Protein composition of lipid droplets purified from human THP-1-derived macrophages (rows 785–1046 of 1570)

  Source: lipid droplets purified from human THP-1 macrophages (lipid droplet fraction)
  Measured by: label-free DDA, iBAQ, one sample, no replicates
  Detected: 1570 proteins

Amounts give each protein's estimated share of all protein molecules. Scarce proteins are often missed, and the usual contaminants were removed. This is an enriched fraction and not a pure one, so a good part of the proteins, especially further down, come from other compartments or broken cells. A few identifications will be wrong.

gene	accession	amount (ppm)
RHEB	Q15382	37
STAT3	P40763	37
DOCK10	Q96BY6	37
FCGRT	P55899	37
SERPINE2	P07093	37
ITPR1	Q14643	37
GSDME	O60443	36
RANBP9	Q96S59	36
DNM2	P50570	36
KDELR1	P24390	36
ARHGAP4	P98171	36
UBLCP1	Q8WVY7	36
TGFBI	Q15582	36
UBE2Q1	Q7Z7E8	36
STOML2	Q9UJZ1	36
METTL9	Q9H1A3	36
RAF1	P04049	36
NCKAP1L	P55160	35
MTCH1	Q9NZJ7	35
UBQLN4	Q9NRR5	35
PSPH	P78330	34
GAK	O14976	34
SEC31A	O94979	34
RUSF1	Q96GQ5	34
RPS6KA1	Q15418	34
TNPO3	Q9Y5L0	34
GLMN	Q92990	33
PPP6R1	Q9UPN7	33
PPP1R15B	Q5SWA1	33
TM9SF2	Q99805	33
BTRC/FBXW11	Q9Y297	33
GGA1	Q9UJY5	33
EMC1	Q8N766	33
EMC8	O43402	33
SCARB1	Q8WTV0	32
THEM6	Q8WUY1	32
LNPK	Q9C0E8	32
OTULIN	Q96BN8	32
SAR1B	Q9Y6B6	32
SELENOS	Q9BQE4	32
PIP4P1	Q86T03	32
ERLEC1	Q96DZ1	31
PIGT	Q969N2	31
EMC4	Q5J8M3	31
SNX12	Q9UMY4	31
PTK2B	Q14289	31
BCL2L1	Q07817	31
STING1	Q86WV6	31
RINT1	Q6NUQ1	31
ITGA2	P17301	31
AP1G1	O43747	31
G6PC3	Q9BUM1	31
SLAIN2	Q9P270	31
EMC3	Q9P0I2	30
TMEM120A	Q9BXJ8	30
GCN1	Q92616	30
TMEM126A	Q9H061	30
CIAO2A	Q9H5X1	30
DOK2	O60496	30
SNAP29	O95721	30
PEX16	Q9Y5Y5	30
RUBCNL	Q9H714	29
SRP72	O76094	29
CLN6	Q9NWW5	29
WDFY4	Q6ZS81	29
ARL8A	Q96BM9	29
OXSR1	O95747	29
HIF1AN	Q9NWT6	29
HLA-B	P01889	29
C2CD2L	O14523	29
CD83	Q01151	29
ICMT	O60725	29
ZNF598	Q86UK7	29
MYD88	Q99836	29
STX18	Q9P2W9	29
GTF2I	P78347	28
OCIAD1	Q9NX40	28
STRN4	Q9NRL3	28
MPC1	Q9Y5U8	28
RNF185	Q96GF1	28
TBC1D15	Q8TC07	28
TOR3A	Q9H497	28
RAB11FIP1	Q6WKZ4	28
DNAJC10	Q8IXB1	28
REEP4	Q9H6H4	28
AGPAT3	Q9NRZ7	28
CC2D1A	Q6P1N0	28
NEK9	Q8TD19	28
DDX19A	Q9NUU7	28
TGFB1	P01137	27
CDK6	Q00534	27
PTPN7	P35236	27
GNPAT	O15228	27
ALDH3A2	P51648	26
NSUN4	Q96CB9	26
NUP210	Q8TEM1	26
FAF1	Q9UNN5	26
NUDT19	A8MXV4	26
AAK1	Q2M2I8	26
PLAUR	Q03405	25
LGALS8	O00214	25
TM9SF3	Q9HD45	25
VPS4B	O75351	25
NOP9	Q86U38	25
ACTR1B	P42025	25
GNA11	P29992	25
RAP2C	Q9Y3L5	25
GLMP	Q8WWB7	25
TXLNA	P40222	25
GSDMD	P57764	25
CLEC3B	P05452	25
HOMER3	Q9NSC5	25
NR3C1	P04150	25
SIRT2	Q8IXJ6	25
GOSR2	A0A1W2PQ06	24
RAB3GAP2	Q9H2M9	24
PLD4	Q96BZ4	24
DNAJB2	P25686	24
ADRM1	Q16186	24
MIA3	Q5JRA6	24
STAT6	P42226	24
FYTTD1	Q96QD9	23
SPG21	Q9NZD8	23
PTTG2/PTTG1	Q9NZH5	23
FNDC3A	Q9Y2H6	23
IL4I1	Q96RQ9	23
HSDL2	Q6YN16	23
LRCH4	O75427	23
RAB3GAP1	Q15042	23
COG3	Q96JB2	23
SLC8A1	P32418	23
LMAN2L	Q9H0V9	23
GOSR1	O95249	23
MFSD1	Q9H3U5	22
TM9SF4	Q92544	22
NADSYN1	Q6IA69	22
CERS6	Q6ZMG9	22
SEC23IP	Q9Y6Y8	22
TMEM184C	Q9NVA4	22
UBAC2	Q8NBM4	22
TMUB1	Q9BVT8	22
FAR2	Q96K12	21
ARHGAP18	Q8N392	21
AAAS	Q9NRG9	21
ARHGAP26	Q9UNA1	21
RAE1	P78406	21
OPA1	O60313	21
MLXIPL	Q9NP71	21
DOK3	Q7L591	21
STX5	Q13190	21
FTL	P02792	21
EIPR1	Q53HC9	21
ERGIC2	Q96RQ1	21
NPTN	Q9Y639	21
PEAK3	Q6ZS72	21
SLC27A1	Q6PCB7	21
MAGED2	Q9UNF1	20
SLC15A3	Q8IY34	20
CD109	Q6YHK3	20
TNFAIP8	O95379	20
ZBTB40	Q9NUA8	20
PLSCR1	O15162	20
YIPF3	Q9GZM5	20
AGL	P35573	20
DCAF7	P61962	20
ITGAV	P06756	20
MPI	P34949	20
CXorf38	Q8TB03	20
NEDD4	P46934	20
EMC10	Q5UCC4	20
RIMOC1	A6NDU8	20
CDC5L	Q99459	19
PHAX	Q9H814	19
UBR4	Q5T4S7	19
SLC35F6	Q8N357	19
MTX2	O75431	19
DEGS1	O15121	19
ANKLE2	Q86XL3	19
DNAJC13	O75165	19
SCYL2	Q6P3W7	19
CD99L2	Q8TCZ2	19
ECPAS	Q5VYK3	19
BST1	Q10588	19
UBE2Z	Q9H832	19
VMA12	Q8N511	19
NAA25	Q14CX7	19
DMXL2	Q8TDJ6	19
GTF2F2	P13984	18
CYB5R1	Q9UHQ9	18
EHBP1L1	Q8N3D4	18
STX17	P56962	18
NDUFA13	Q9P0J0	18
PDIA5	Q14554	18
RAB20	Q9NX57	18
EIF2D	P41214	18
NEK7	Q8TDX7	18
EEF2K	O00418	18
PSEN1	P49768	18
TBC1D17	Q9HA65	18
PITPNA	Q00169	18
AGTRAP	Q6RW13	18
GNAS	P63092	18
CLCN7	P51798	18
UNC45A	Q9H3U1	18
ACBD5	Q5T8D3	18
SURF6	O75683	18
C1orf50	Q9BV19	18
FKBP15	Q5T1M5	18
MMGT1	Q8N4V1	17
AP1S2	P56377	17
GPX7	Q96SL4	17
ANKRD44	Q8N8A2	17
AGPAT1	Q99943	17
SNTB1	Q13884	17
NFKB1	P19838	17
GNL3L	Q9NVN8	17
FCGR1A/FCGR1BP	P12314	17
NDRG3	Q9UGV2	17
CYP20A1	Q6UW02	17
DECR2	Q9NUI1	17
ARMC9	Q7Z3E5	17
VAV1	P15498	17
CD180	Q99467	17
USP33	Q8TEY7	17
CCDC88A	Q3V6T2	17
TMED1	Q13445	17
WNK1	Q9H4A3	16
STK4	Q13043	16
AGPAT5	Q9NUQ2	16
HAVCR2	Q8TDQ0	16
CYTH4	Q9UIA0	16
GAPVD1	Q14C86	16
EI24	O14681	16
ADAM17	P78536	16
MMP9	P14780	16
INTS2	Q9H0H0	16
FNDC3B	Q53EP0	16
FLOT2	Q14254	16
RFT1	Q96AA3	16
TMEM259	Q4ZIN3	16
DGLUCY	Q7Z3D6	16
TUT7	Q5VYS8	16
CD70	P32970	16
BSDC1	Q9NW68	15
ASCC1	Q8N9N2	15
SGPP1	Q9BX95	15
FAM3C	Q92520	15
TRABD	Q9H4I3	15
TNFAIP8L2	Q6P589	15
TMED3	Q9Y3Q3	15
CKAP4	Q07065	15
ABHD6	Q9BV23	15
VAC14	Q08AM6	15
TP53I3	Q53FA7	15
ARHGEF6	Q15052	15
CPSF3	Q9UKF6	15
EMC2	Q15006	15
PITRM1	Q5JRX3	15
MIA2	Q96PC5	15
RAB44	Q7Z6P3	15
LPCAT3	Q6P1A2	15
RUFY4	Q6ZNE9	14